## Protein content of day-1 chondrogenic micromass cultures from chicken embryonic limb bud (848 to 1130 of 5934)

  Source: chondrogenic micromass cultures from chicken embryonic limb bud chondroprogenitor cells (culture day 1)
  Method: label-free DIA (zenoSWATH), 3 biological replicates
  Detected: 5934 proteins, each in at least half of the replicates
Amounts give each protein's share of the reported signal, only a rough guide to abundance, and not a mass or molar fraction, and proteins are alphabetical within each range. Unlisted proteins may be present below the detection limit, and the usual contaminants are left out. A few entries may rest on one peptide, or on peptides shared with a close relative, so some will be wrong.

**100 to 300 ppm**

| Gene | Protein |
| --- | --- |
| A0A1D5NTU8 | IF rod domain-containing protein |
| A0A1D5PJ54 | Uncharacterized protein |
| A0A3Q2TW57 | Uncharacterized protein |
| A0A3Q2U1U6 | RRM domain-containing protein |
| A0A3Q2UHT5 | S-AdoMet_synt_C domain-containing protein |
| A0A3Q2UPQ7 | CHDCT2 domain-containing protein |
| AACS | Acetoacetyl-CoA synthetase |
| ACTN2 | Alpha-actinin-2 |
| ADK | Adenosine kinase |
| AHSA1 | Aha1_N domain-containing protein |
| AKAP12 | Uncharacterized protein |
| ALDH6A1 | Aldedh domain-containing protein |
| ALG12 | Mannosyltransferase |
| ANXA11 | Annexin |
| AQR | Uncharacterized protein |
| ARL3 | Uncharacterized protein |
| ARPC1A | Actin-related protein 2/3 complex subunit |
| ASNA1 | Uncharacterized protein |
| ASNS | Asparagine synthetase [glutamine-hydrolyzing] |
| ASXL3 | Uncharacterized protein |
| ATP1B3 | Sodium/potassium-transporting ATPase subunit beta |
| ATP5E | Uncharacterized protein |
| BCAR3 | GCS light chain |
| BCLAF1 | Uncharacterized protein |
| BOP1 | Ribosome biogenesis protein BOP1 |
| BRIX1 | Brix domain-containing protein 2 |
| BTF3 | Transcription factor BTF3 |
| BUD31 | Protein BUD31 homolog |
| C5H14orf166 | RNA transcription, translation and transport factor protein |
| CACYBP | Calcyclin-binding protein |
| CBSL | Cystathionine beta-synthase |
| CBX1 | Uncharacterized protein |
| CBX5 | Uncharacterized protein |
| CELF1 | CUGBP Elav-like family member 1 |
| CERS2 | Uncharacterized protein |
| CHCHD3 | Uncharacterized protein |
| CHD1Z | DNA helicase |
| chPKCI | Protein kinase C inhibitor |
| CIAPIN1 | Anamorsin |
| CISD2 | ZnF_CDGSH domain-containing protein |
| CNPY2 | Saposin B-type domain-containing protein |
| COBLL1 | Cobl domain-containing protein |
| COPB2 | Coatomer subunit beta' |
| COX6A1 | Cytochrome c oxidase subunit |
| CPNE1 | Uncharacterized protein |
| CTNNBL1 | DUF1716 domain-containing protein |
| CYB5A | Cytochrome b5 |
| D0VX31 | Mitochondrial ubiquinol-cytochrome-c reductase complex core protein i |
| DCTN1 | Dynactin subunit 1 |
| DCTN2 | Dynactin subunit 2 |
| DDTL | Uncharacterized protein |
| DHFR | Dihydrofolate reductase |
| DLAT | Acetyltransferase component of pyruvate dehydrogenase complex |
| DNAJC9 | J domain-containing protein |
| DNMT3A | DNA (cytosine-5-)-methyltransferase |
| DUT | Deoxyuridine 5'-triphosphate nucleotidohydrolase |
| DYNLRB1 | Dynein light chain roadblock |
| E1BWB1 | BAF chromatin remodeling complex subunit BCL7A |
| EBF1 | IPT/TIG domain-containing protein |
| EHD3 | Uncharacterized protein |
| EIF1AX | Eukaryotic translation initiation factor 4C |
| EIF4G2 | Eukaryotic translation initiation factor 4 gamma 2 |
| EIF4G3 | Uncharacterized protein |
| EIF5B | Eukaryotic translation initiation factor 5B |
| ERI3 | Exonuclease domain-containing protein |
| ERLIN2 | PHB domain-containing protein |
| ESYT2 | Uncharacterized protein |
| F1P5G5 | Histone H2A |
| FAF2 | UBX domain-containing protein |
| FAM192A | FAM192A_Fyv6_N domain-containing protein |
| FERMT2 | PH domain-containing protein |
| FIGNL1 | Vesicle-fusing ATPase |
| GAR1 | H/ACA ribonucleoprotein complex subunit |
| GCAT | Aminotran_1_2 domain-containing protein |
| GCDH | Uncharacterized protein |
| GCN1 | TOG domain-containing protein |
| GFM1 | Elongation factor G, mitochondrial |
| GNB1 | WD_REPEATS_REGION domain-containing protein |
| GNL3 | Guanine nucleotide-binding protein-like 3 |
| GORASP2 | Uncharacterized protein |
| GPD1L | Glycerol-3-phosphate dehydrogenase |
| GPS1 | PCI domain-containing protein |
| GPX7 | Glutathione peroxidase |
| GSTO2 | Glutathione-dependent dehydroascorbate reductase |
| GTPBP4 | Nucleolar GTP-binding protein 1 |
| H-RAS | Neuroblastoma RAS viral oncogene-like protein |
| H2AFX | Histone H2A |
| HARS | Histidine--tRNA ligase |
| HIST1H111R | H15 domain-containing protein |
| HMBS | Hydroxymethylbilane synthase |
| HMGA1 | High mobility group A1b |
| HMGI-C | High mobility group protein I-C |
| HMGN2 | Nonhistone chromosomal protein HMG-17 |
| IARS2 | Isoleucyl-tRNA synthetase |
| IDH3A | Isocitrate dehydrogenase |
| IMPA1 | Inositol-1-monophosphatase |
| IPO9 | Importin N-terminal domain-containing protein |
| IQGAP3 | Uncharacterized protein |
| JUP | Junction plakoglobin |
| KIF5B | Kinesin-like protein |
| KPNA2 | Importin subunit alpha |
| KPNA3 | Importin alpha 4 |
| LAP3 | Cysteinylglycine-S-conjugate dipeptidase |
| LMAN2L | L-type lectin-like domain-containing protein |
| LMF2 | Lipase maturation factor |
| LOC100857622 | EXPERA domain-containing protein |
| LOC107049486 | N-acetyltransferase domain-containing protein |
| LOC107050177 | CBFD_NFYB_HMF domain-containing protein |
| LOC107054982 | Oxoglutarate dehydrogenase (succinyl-transferring) |
| LOC112530285 | SAP domain-containing protein |
| LOC772071 | Prefoldin subunit 3 |
| LOC776067 | TPR_REGION domain-containing protein |
| LONP1 | Lon protease homolog, mitochondrial |
| LPP | Lipoma-preferred partner homolog |
| LRPAP1 | Uncharacterized protein |
| LRWD1 | WD_REPEATS_REGION domain-containing protein |
| LSM6 | Sm domain-containing protein |
| LSM8 | U6 snRNA-associated Sm-like protein LSm8 |
| LSS | Terpene cyclase/mutase family member |
| LYAR | LIM zinc-binding domain-containing protein |
| LYPLA1 | Abhydrolase_2 domain-containing protein |
| MAGT1 | Dolichyl-diphosphooligosaccharide--protein glycosyltransferase subunit MAGT1 |
| MANF | Uncharacterized protein |
| MAP2K1 | Protein kinase domain-containing protein |
| MAP4 | Microtubule-associated protein |
| MAP4 | Microtubule-associated protein |
| MAPK3 | Mitogen-activated protein kinase |
| MAPRE1 | Microtubule-associated protein RP/EB family member 1 |
| MAPRE2 | Microtubule-associated protein RP/EB family member 2 |
| MAT2A | Methionine adenosyltransferase |
| MBIP | Uncharacterized protein |
| MCAM | Uncharacterized protein |
| MEX3A | RING-type domain-containing protein |
| MGST3 | Uncharacterized protein |
| MICU1 | Uncharacterized protein |
| MNSOD | Superoxide dismutase |
| MRPL17 | 39S ribosomal protein L17, mitochondrial |
| MSH2 | DNA mismatch repair protein |
| MTDH | Uncharacterized protein |
| MTHFD1L | Formyltetrahydrofolate synthetase |
| MVD | Diphosphomevalonate decarboxylase |
| MYBBP1A | Uncharacterized protein |
| MYH1D | Fast myosin heavy chain HCII |
| MYH1D | Uncharacterized protein |
| MYO1A | Unconventional myosin-Ia |
| MYO1B | Uncharacterized protein |
| NAA15 | Uncharacterized protein |
| NCAPD2 | Condensin complex subunit 1 |
| ND5 | NADH-ubiquinone oxidoreductase chain 5 |
| NDUFA2 | NADH dehydrogenase [ubiquinone] 1 alpha subcomplex subunit 2 |
| NDUFA6 | NADH dehydrogenase [ubiquinone] 1 alpha subcomplex subunit 6 |
| NDUFA9 | Epimerase domain-containing protein |
| NDUFB9 | Complex I-B22 |
| NDUFC2 | NADH dehydrogenase [ubiquinone] 1 subunit C2 |
| NDUFV2 | NADH dehydrogenase [ubiquinone] flavoprotein 2, mitochondrial |
| NEDD8 |  |
| NMT1 | Glycylpeptide N-tetradecanoyltransferase |
| NUDC | Nuclear distribution protein C homolog |
| NUP107 | Nuclear pore complex protein |
| NUP133 | Uncharacterized protein |
| NUP153 | Uncharacterized protein |
| NUP155 | Uncharacterized protein |
| OAT | Ornithine--oxo-acid aminotransferase |
| OGT | O-GlcNAc transferase subunit p110 |
| OTUB1 | Ubiquitin thioesterase |
| OXSR1 | Non-specific serine/threonine protein kinase |
| PBEF1 | Nicotinamide phosphoribosyltransferase |
| PBRM1 | Protein polybromo-1 |
| PDAP1 | PP28 domain-containing protein |
| PDIA5 | Uncharacterized protein |
| PDS5B | Sister chromatid cohesion protein PDS5 homolog B |
| PES1 | Pescadillo homolog |
| PFDN1 | Uncharacterized protein |
| PFKP | ATP-dependent 6-phosphofructokinase |
| PGRMC2 | Cytochrome b5 heme-binding domain-containing protein |
| PITPNB | Uncharacterized protein |
| PLAA | Uncharacterized protein |
| PLIN4 | Perilipin |
| PLOD1 | Procollagen-lysine 5-dioxygenase |
| PLOD2 | Procollagen-lysine 5-dioxygenase |
| PMM2 | Phosphomannomutase |
| POLE3 | CBFD_NFYB_HMF domain-containing protein |
| POR | NADPH--cytochrome P450 reductase |
| POR | NADPH--cytochrome P450 reductase |
| PPIE | Peptidyl-prolyl cis-trans isomerase E |
| PPIL1 | Peptidyl-prolyl cis-trans isomerase |
| PPP2R5C | Serine/threonine protein phosphatase 2A regulatory subunit |
| PRKACB | cAMP-dependent protein kinase |
| PRKAR2A | Uncharacterized protein |
| PRPF3 | Pre-mRNA-splicing factor 3 |
| PRPF39 | Uncharacterized protein |
| PRPF6 | PRP6 homolog |
| PRRC1 | Protein PRRC1 |
| PTPA | Serine/threonine-protein phosphatase 2A activator |
| PUM3 | PUM-HD domain-containing protein |
| PYCR1 | Pyrroline-5-carboxylate reductase |
| Q7LZE8 | Fructose-bisphosphate aldolase |
| Q90831 | Transitin |
| RAB34 | Uncharacterized protein |
| RAB35 | Uncharacterized protein |
| RAB3A | Ras-related protein Rab-3 |
| RAD21 | Uncharacterized protein |
| RAD23B | Uncharacterized protein |
| RANGAP1 | RanGAP1_C domain-containing protein |
| RBM12B | Uncharacterized protein |
| RBM14 | Uncharacterized protein |
| RBM17 | Splicing factor 45 |
| RCJMB04_20o8 | RRM domain-containing protein |
| RCJMB04_24e8 | NADH dehydrogenase [ubiquinone] 1 alpha subcomplex subunit 10, mitochondrial |
| RCJMB04_3f15 | EF-hand domain-containing protein |
| RCJMB04_4e5 | Thioredoxin domain-containing protein |
| RCJMB04_5f9 | F-actin-capping protein subunit alpha |
| RCJMB04_7l22 | Sm domain-containing protein |
| RCJMB04_7o17 | SAP domain-containing protein |
| RCN1 | Uncharacterized protein |
| RDH11 | Uncharacterized protein |
| REEP5 | Receptor expression-enhancing protein |
| RFC5 | AAA domain-containing protein |
| RNMT | mRNA cap guanine-N7 methyltransferase |
| RPL22L1 | Uncharacterized protein |
| RSU1 | Uncharacterized protein |
| RTN4 | Reticulon |
| SCCPDH | Sacchrp_dh_NADP domain-containing protein |
| SDHB | Succinate dehydrogenase [ubiquinone] iron-sulfur subunit, mitochondrial |
| SEC13 | GATOR complex protein SEC13 |
| SEC23A | Protein transport protein SEC23 |
| SEC24C | Uncharacterized protein |
| SEC31A | Protein transport protein Sec31A |
| SF3A2 | Splicing factor 3a subunit 2 |
| SH3BGRL | SH3 domain-binding glutamic acid-rich-like protein |
| SIN3A | HDAC_interact domain-containing protein |
| SKIV2L2 | Uncharacterized protein |
| SLC25A12 | Uncharacterized protein |
| SLC25A13 | Uncharacterized protein |
| SLC25A24 | Uncharacterized protein |
| SMARCA2 | Uncharacterized protein |
| SMARCA4 | Uncharacterized protein |
| SMC3 | Structural maintenance of chromosomes protein |
| SNX3 | PX domain-containing protein |
| SNX32 | Sorting nexin |
| SRP72 | Signal recognition particle subunit SRP72 |
| SRRM1 | Serine/arginine repetitive matrix protein 1 |
| SSBP1 | Uncharacterized protein |
| STAU1 | Double-stranded RNA-binding protein Staufen homolog 2 |
| STAU2 | Double-stranded RNA-binding protein Staufen homolog 2 |
| STT3B | Dolichyl-diphosphooligosaccharide--protein glycotransferase |
| SUCLG2 | Succinate--CoA ligase |
| TBCA | Tubulin-specific chaperone A |
| TBCD | Tubulin-specific chaperone D |
| TBRG4 | RAP domain-containing protein |
| TCEA1 | Uncharacterized protein |
| TCEB1 | Elongin-C |
| TFAM | Uncharacterized protein |
| TGFBI | Transforming growth factor-beta-induced protein ig-h3 |
| THOC2 | THO complex subunit 2 |
| THOP1 | Peptidase_M3 domain-containing protein |
| THRAP3 | Uncharacterized protein |
| TMBIM6 | Uncharacterized protein |
| TMCO1 | Calcium load-activated calcium channel |
| TMED7 | GOLD domain-containing protein |
| TMEM33 | Uncharacterized protein |
| TMEM43 | Uncharacterized protein |
| TPD52L2 | Uncharacterized protein |
| TPP2 | Tripeptidyl-peptidase 2 |
| TSFM | EF_TS domain-containing protein |
| TSN | Component 3 of promoter of RISC |
| TUBG1 | Tubulin gamma chain |
| U2SURP | Uncharacterized protein |
| UBAP2L | UBA domain-containing protein |
| UBE2D2 | UBC core domain-containing protein |
| UBE2M | UBC core domain-containing protein |
| UGGT1 | Uncharacterized protein |
| UPF1 | Uncharacterized protein |
| UQCRB | Cytochrome b-c1 complex subunit 7 |
| USP10 | Ubiquitin carboxyl-terminal hydrolase |
| VAT1 | PKS_ER domain-containing protein |
| WDR3 | WD_REPEATS_REGION domain-containing protein |
| XPNPEP1 | Uncharacterized protein |
| XPO5 | Importin N-terminal domain-containing protein |
| YKT6 | Uncharacterized protein |
| ZADH2 | PKS_ER domain-containing protein |
| ZC3H18 | Uncharacterized protein |
| ZC3H7A | Uncharacterized protein |